DUF3318 domain-containing protein (BP1059) in Bordetella pertussis

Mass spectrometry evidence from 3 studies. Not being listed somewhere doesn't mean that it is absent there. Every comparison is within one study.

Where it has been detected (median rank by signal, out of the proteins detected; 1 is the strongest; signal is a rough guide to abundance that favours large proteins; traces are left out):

  cultured cells — no. 790 of 1900 (2 studies, 700 to 880)

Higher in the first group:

  50 mM MgSO4 modulating conditions vs non-modulating conditions, in wild type, in Bordetella pertussis Tohama I cells grown in Stainer-Scholte medium: 1.6-fold (n=5)

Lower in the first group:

  hfq deletion vs wild type, both in iron-depleted medium, in Bordetella pertussis Tohama I cultured in Steiner-Scholte medium: quantified only in WT iron-depleted (n=4)
  iron-depleted vs iron-replete medium, hfq mutant, in Bordetella pertussis Tohama I cultured in Steiner-Scholte medium: quantified only in hfq mutant iron-replete (n=4)